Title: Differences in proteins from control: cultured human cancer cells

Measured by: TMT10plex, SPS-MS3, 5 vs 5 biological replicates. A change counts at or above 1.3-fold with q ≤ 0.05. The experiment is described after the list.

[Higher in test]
gene_name	description	fold
POLRMT	DNA-directed RNA polymerase, mitochondrial	2.2x
NCBP2AS2	Protein NCBP2AS2	2x
SDHAF4	Succinate dehydrogenase assembly factor 4, mitochondrial	1.6x
TSFM	Elongation factor Ts, mitochondrial	1.5x
MPC2	Mitochondrial pyruvate carrier 2	1.5x
SURF1	Surfeit locus protein 1	1.5x
MTFR1	Mitochondrial fission regulator 1	1.4x
SLC35A4	SLC35A4 upstream open reading frame protein	1.3x
GATC	Glutamyl-tRNA(Gln) amidotransferase subunit C, mitochondrial	1.3x

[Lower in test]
symbol	description	fold
MRPS21	Small ribosomal subunit protein bS21m	7.7x
MRPS18C	Small ribosomal subunit protein bS18m	6x
MRPS12	Small ribosomal subunit protein uS12m	5.7x
CHCHD1	Small ribosomal subunit protein mS37	5.4x
SLIRP	SRA stem-loop-interacting RNA-binding protein, mitochondrial	5.2x
NDUFC2/NDUFC2-KCTD14	NADH dehydrogenase [ubiquinone] 1 subunit C2	5.1x
PTCD2	Pentatricopeptide repeat-containing protein 2, mitochondrial	4.7x
MRPS7	Small ribosomal subunit protein uS7m	4.7x
LRPPRC	Leucine-rich PPR motif-containing protein, mitochondrial	4.6x
MRPL14	Large ribosomal subunit protein uL14m	4.6x
MRPS14	Small ribosomal subunit protein uS14m	4.6x
MRPS24	Small ribosomal subunit protein uS3m	4.6x
NDUFS5	NADH dehydrogenase [ubiquinone] iron-sulfur protein 5	4.5x
NDUFA13	NADH dehydrogenase [ubiquinone] 1 alpha subcomplex subunit 13	4.4x
MRPS5	Small ribosomal subunit protein uS5m	4.4x
MRPL30	Large ribosomal subunit protein uL30m	4.4x
MRPL38	Large ribosomal subunit protein mL38	4.4x
PLOD2	Procollagen-lysine,2-oxoglutarate 5-dioxygenase 2	4.4x
MRPL11	Large ribosomal subunit protein uL11m	4.4x
MRPS9	Small ribosomal subunit protein uS9m	4.3x
NDUFB1	NADH dehydrogenase [ubiquinone] 1 beta subcomplex subunit 1	4.3x
NDUFA3	NADH dehydrogenase [ubiquinone] 1 alpha subcomplex subunit 3	4.3x
MRPL33	Large ribosomal subunit protein bL33m	4.2x
MRPS35	Small ribosomal subunit protein mS35	4.2x
MRPS15	Small ribosomal subunit protein uS15m	4.2x
MRPS31	Small ribosomal subunit protein mS31	4.1x
MRPL13	Large ribosomal subunit protein uL13m	4.1x
MRPL9	Large ribosomal subunit protein bL9m	4.1x
MRPL58	Large ribosomal subunit protein mL62	4x
MRPL55	Large ribosomal subunit protein mL55	4x
MT-CO2	Cytochrome c oxidase subunit 2	4x
MRPL37	Large ribosomal subunit protein mL37	3.9x
MRPL17	Large ribosomal subunit protein bL17m	3.9x
NDUFV3	NADH dehydrogenase [ubiquinone] flavoprotein 3, mitochondrial	3.9x
MRPS10	Small ribosomal subunit protein uS10m	3.9x
MT-ATP8	ATP synthase F(0) complex subunit 8	3.9x
DAP3	Small ribosomal subunit protein mS29	3.8x
MRPL52	Large ribosomal subunit protein mL52	3.8x
MRPL2	Large ribosomal subunit protein uL2m	3.8x
NDUFC1	NADH dehydrogenase [ubiquinone] 1 subunit C1, mitochondrial	3.8x
MRPS23	Small ribosomal subunit protein mS23	3.8x
MRPL19	Large ribosomal subunit protein bL19m	3.7x
MALSU1	Mitochondrial assembly of ribosomal large subunit protein 1	3.7x
MRPL28	Large ribosomal subunit protein bL28m	3.7x
MRPL3	Large ribosomal subunit protein uL3m	3.7x
MRPL40	Large ribosomal subunit protein mL40	3.7x
NDUFB4	NADH dehydrogenase [ubiquinone] 1 beta subcomplex subunit 4	3.7x
NDUFB8	NADH dehydrogenase [ubiquinone] 1 beta subcomplex subunit 8, mitochondrial	3.6x
MRPL49	Large ribosomal subunit protein mL49	3.6x
PTCD3	Small ribosomal subunit protein mS39	3.6x
NDUFA7	NADH dehydrogenase [ubiquinone] 1 alpha subcomplex subunit 7	3.5x
MRPL54	Large ribosomal subunit protein mL54	3.5x
MRPL39	Large ribosomal subunit protein mL39	3.5x
MRPL4	Large ribosomal subunit protein uL4m	3.5x
MRPL41	Large ribosomal subunit protein mL41	3.5x
MRPL48	Large ribosomal subunit protein mL48	3.5x
GADD45GIP1	Large ribosomal subunit protein mL64	3.4x
GTPBP10	GTP-binding protein 10	3.4x
MRPL15	Large ribosomal subunit protein uL15m	3.4x
NDUFS4	NADH dehydrogenase [ubiquinone] iron-sulfur protein 4, mitochondrial	3.4x
MRPL35	Large ribosomal subunit protein bL35m	3.4x
MRPS11	Small ribosomal subunit protein uS11m	3.4x
MRPL45	Large ribosomal subunit protein mL45	3.4x
MRPL24	Large ribosomal subunit protein uL24m	3.3x
MRPS30	Large ribosomal subunit protein mL65	3.3x
COX7A2	Cytochrome c oxidase subunit 7A2, mitochondrial	3.3x
MRPS2	Small ribosomal subunit protein uS2m	3.3x
MRPL34	Large ribosomal subunit protein bL34m	3.2x
NDUFS6	NADH dehydrogenase [ubiquinone] iron-sulfur protein 6, mitochondrial	3.2x
ATP5MJ	ATP synthase F(0) complex subunit j, mitochondrial	3.2x
NDUFB7	NADH dehydrogenase [ubiquinone] 1 beta subcomplex subunit 7	3.2x
MRPL32	Large ribosomal subunit protein bL32m	3.1x
MRPS28	Small ribosomal subunit protein bS1m	3.1x
MRPL44	Large ribosomal subunit protein mL44	3.1x
UQCRC2	Cytochrome b-c1 complex subunit 2, mitochondrial	3.1x
MRPS18A	Large ribosomal subunit protein mL66	3.1x
NDUFB5	NADH dehydrogenase [ubiquinone] 1 beta subcomplex subunit 5, mitochondrial	3.1x
NDUFA11	NADH dehydrogenase [ubiquinone] 1 alpha subcomplex subunit 11	3x
COX5B	Cytochrome c oxidase subunit 5B, mitochondrial	3x
MRPL50	Large ribosomal subunit protein mL50	3x
MRPL16	Large ribosomal subunit protein uL16m	3x
NDUFA12	NADH dehydrogenase [ubiquinone] 1 alpha subcomplex subunit 12	3x
MRPL23	Large ribosomal subunit protein uL23m	3x
MRPL51	Large ribosomal subunit protein mL51	3x
UQCRQ	Cytochrome b-c1 complex subunit 8	2.9x
NDUFB3	NADH dehydrogenase [ubiquinone] 1 beta subcomplex subunit 3	2.9x
UQCRB	Cytochrome b-c1 complex subunit 7	2.9x
TFB1M	Dimethyladenosine transferase 1, mitochondrial	2.9x
NDUFB9	NADH dehydrogenase [ubiquinone] 1 beta subcomplex subunit 9	2.9x
SCD5	Stearoyl-CoA desaturase 5	2.8x
COX6C	Cytochrome c oxidase subunit 6C	2.8x
COX7C	Cytochrome c oxidase subunit 7C, mitochondrial	2.8x
MRPL43	Large ribosomal subunit protein mL43	2.8x
MRPL57	Large ribosomal subunit protein mL63	2.8x
MRPL47	Large ribosomal subunit protein uL29m	2.8x
NDUFB10	NADH dehydrogenase [ubiquinone] 1 beta subcomplex subunit 10	2.7x
NDUFA8	NADH dehydrogenase [ubiquinone] 1 alpha subcomplex subunit 8	2.7x
MRPL20	Large ribosomal subunit protein bL20m	2.7x
PCLAF	PCNA-associated factor	2.7x
BNIP3	BCL2/adenovirus E1B 19 kDa protein-interacting protein 3	2.7x
P4HA2	Prolyl 4-hydroxylase subunit alpha-2	2.6x
MRPL27	Large ribosomal subunit protein bL27m	2.6x
UQCRC1	Cytochrome b-c1 complex subunit 1, mitochondrial	2.6x
MRPL18	Large ribosomal subunit protein uL18m	2.6x
MRPS18B	Small ribosomal subunit protein mS40	2.5x
MRPL22	Large ribosomal subunit protein uL22m	2.5x
FASTKD2	FAST kinase domain-containing protein 2, mitochondrial	2.5x
PDK1	[Pyruvate dehydrogenase (acetyl-transferring)] kinase isozyme 1, mitochondrial	2.4x
NDUFV1	NADH dehydrogenase [ubiquinone] flavoprotein 1, mitochondrial	2.4x
MRPL42	Large ribosomal subunit protein mL42	2.4x
KDM4B	Lysine-specific demethylase 4B	2.4x
BNIP3L	BCL2/adenovirus E1B 19 kDa protein-interacting protein 3-like	2.4x
AURKAIP1	Small ribosomal subunit protein mS38	2.4x
TFAM	Transcription factor A, mitochondrial	2.4x
COX6B1	Cytochrome c oxidase subunit 6B1	2.4x
MRPS22	Small ribosomal subunit protein mS22	2.4x
EGLN1	Egl nine homolog 1	2.4x
NDUFS1	NADH-ubiquinone oxidoreductase 75 kDa subunit, mitochondrial	2.3x
ALDOC	Fructose-bisphosphate aldolase C	2.3x
TRUB2	Pseudouridylate synthase TRUB2, mitochondrial	2.3x
CMC1	COX assembly mitochondrial protein homolog	2.2x
METTL17	Ribosome assembly protein METTL17, mitochondrial	2.2x
NDUFA10	NADH dehydrogenase [ubiquinone] 1 alpha subcomplex subunit 10, mitochondrial	2.2x
ECSIT	Evolutionarily conserved signaling intermediate in Toll pathway, mitochondrial	2.2x
PFKFB4	6-phosphofructo-2-kinase/fructose-2,6-bisphosphatase 4	2.2x
MTERF4	Transcription termination factor 4, mitochondrial	2.2x
NDUFV2	NADH dehydrogenase [ubiquinone] flavoprotein 2, mitochondrial	2.2x
UQCC4	Ubiquinol-cytochrome c reductase complex assembly factor 4	2.2x
NDUFA4	Cytochrome c oxidase subunit NDUFA4	2.2x
MRPS16	Small ribosomal subunit protein bS16m	2.1x
MTERF1	Transcription termination factor 1, mitochondrial	2x
KDM3A	Lysine-specific demethylase 3A	2x
MRPL21	Large ribosomal subunit protein bL21m	2x
NDUFA2	NADH dehydrogenase [ubiquinone] 1 alpha subcomplex subunit 2	2x
KDM4C	Lysine-specific demethylase 4C	2x
NARF	Nuclear prelamin A recognition factor	2x
MRPL1	Large ribosomal subunit protein uL1m	2x
NDUFAF1	Complex I intermediate-associated protein 30, mitochondrial	1.9x
KDM7A	Lysine-specific demethylase 7A	1.9x
FASTKD3	FAST kinase domain-containing protein 3, mitochondrial	1.9x
KDM5C	Lysine-specific demethylase 5C	1.9x
UQCC1	Ubiquinol-cytochrome c reductase complex assembly factor 1	1.9x
NDUFB6	NADH dehydrogenase [ubiquinone] 1 beta subcomplex subunit 6	1.9x
UQCRFS1/UQCRFS1P1	Cytochrome b-c1 complex subunit Rieske, mitochondrial	1.9x
MRPL46	Large ribosomal subunit protein mL46	1.9x
MRPS25	Small ribosomal subunit protein mS25	1.8x
NOA1	Nitric oxide-associated protein 1	1.8x
PROS1	Vitamin K-dependent protein S	1.8x
FAM162A	Protein FAM162A	1.8x
MRPS27	Small ribosomal subunit protein mS27	1.8x
MRPS17	Small ribosomal subunit protein uS17m	1.8x
PDK3	[Pyruvate dehydrogenase (acetyl-transferring)] kinase isozyme 3, mitochondrial	1.8x
MRPS26	Small ribosomal subunit protein mS26	1.7x
MRM2	rRNA methyltransferase 2, mitochondrial	1.7x
COX7A2L	Cytochrome c oxidase subunit 7A2-like, mitochondrial	1.7x
MTPAP	Poly(A) RNA polymerase, mitochondrial	1.7x
MTIF3	Translation initiation factor IF-3, mitochondrial	1.7x
MRPS34	Small ribosomal subunit protein mS34	1.6x
UQCC2	Ubiquinol-cytochrome c reductase complex assembly factor 2	1.6x
PGK1	Phosphoglycerate kinase 1	1.6x
BHLHE40	Class E basic helix-loop-helix protein 40	1.6x
ERO1A	ERO1-like protein alpha	1.6x
NDUFS7	NADH dehydrogenase [ubiquinone] iron-sulfur protein 7, mitochondrial	1.6x
NDUFA9	NADH dehydrogenase [ubiquinone] 1 alpha subcomplex subunit 9, mitochondrial	1.6x
KDM4A	Lysine-specific demethylase 4A	1.6x
FHIP1A	FHF complex subunit HOOK-interacting protein 1A	1.6x
MRPS6	Small ribosomal subunit protein bS6m	1.6x
NDUFB11	NADH dehydrogenase [ubiquinone] 1 beta subcomplex subunit 11, mitochondrial	1.6x
PGM1	Phosphoglucomutase-1	1.6x
NDUFS2	NADH dehydrogenase [ubiquinone] iron-sulfur protein 2, mitochondrial	1.6x
TNIP1	TNFAIP3-interacting protein 1	1.5x
NDUFS8	NADH dehydrogenase [ubiquinone] iron-sulfur protein 8, mitochondrial	1.5x
ALKBH5	RNA demethylase ALKBH5	1.5x
ATP5MK	ATP synthase F(0) complex subunit k, mitochondrial	1.5x
PGK2	Phosphoglycerate kinase 2	1.5x
TBRG4	FAST kinase domain-containing protein 4	1.5x
ALKBH1	Nucleic acid dioxygenase ALKBH1	1.5x
NDUFS3	NADH dehydrogenase [ubiquinone] iron-sulfur protein 3, mitochondrial	1.5x
ALDOA	Fructose-bisphosphate aldolase A	1.5x
LDHA	L-lactate dehydrogenase A chain	1.5x
TSTD2	Thiosulfate sulfurtransferase/rhodanese-like domain-containing protein 2	1.5x
TUFM	Elongation factor Tu, mitochondrial	1.4x
GYS1	Glycogen [starch] synthase, muscle	1.4x
MRPL53	Large ribosomal subunit protein mL53	1.4x
NDUFA5	NADH dehydrogenase [ubiquinone] 1 alpha subcomplex subunit 5	1.4x
MPI	Mannose-6-phosphate isomerase	1.4x
COA3	Cytochrome c oxidase assembly factor 3 homolog, mitochondrial	1.4x
PKM	Pyruvate kinase PKM	1.4x
RLF	Zinc finger protein Rlf	1.3x
ZNF292	Zinc finger protein 292	1.3x
RBPJ	Recombining binding protein suppressor of hairless	1.3x
PGAM1	Phosphoglycerate mutase 1	1.3x
TDRD6	Tudor domain-containing protein 6	1.3x
HELZ	Probable helicase with zinc finger domain	1.3x
ZC3HAV1L	Zinc finger CCCH-type antiviral protein 1-like	1.3x

What differed: IMT1 (96 h) vs untreated. Cultured human cancer cells were exposed to IMT1 for 96 hours and compared with untreated cells harvested at the same time. IMT1 inhibits the mitochondrial RNA polymerase POLRMT. Blocking it shuts down expression of mtDNA-encoded oxidative phosphorylation subunits and of the RNAs needed for mitochondrial translation.

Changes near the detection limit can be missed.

Besides the mitochondrial ribosome, many small nuclear-encoded subunits of complex I (NDUFS5, NDUFA13, NDUFB1, NDUFA3, NDUFB7) and complex IV (COX7C) decrease, consistent with failed respiratory-complex assembly. PLOD2, a hypoxia-inducible collagen-modifying enzyme, also falls sharply, possibly because cells that consume less oxygen experience less hypoxic signalling. Among the increases are POLRMT and several mitochondrial proteins, including TSFM, SURF1, SDHAF4 and MPC2.